Cricetulus griseus I79_005459 (SPARC)

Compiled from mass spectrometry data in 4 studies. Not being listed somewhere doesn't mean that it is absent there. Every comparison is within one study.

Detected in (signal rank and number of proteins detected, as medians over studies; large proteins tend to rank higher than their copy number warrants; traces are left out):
  CHO-K1GS cells	rank 1100 of 4700 (1 study)
  CHO-K1 cells	rank 1700 of 5000 (2 studies, 1400 to 2100)

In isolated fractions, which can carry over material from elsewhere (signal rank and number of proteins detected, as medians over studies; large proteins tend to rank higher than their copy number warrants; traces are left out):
  CHO cells, culture medium	rank 280 of 1400 (1 study)
  CHO cells, subcellular fractions pooled	rank 670 of 4600 (1 study)

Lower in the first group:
  stationary phase (168 h) vs exponential growth phase (96 h) — non-antibody-producing CHO-K1GS cells grown in shake-flask culture — 2.5× (n=4)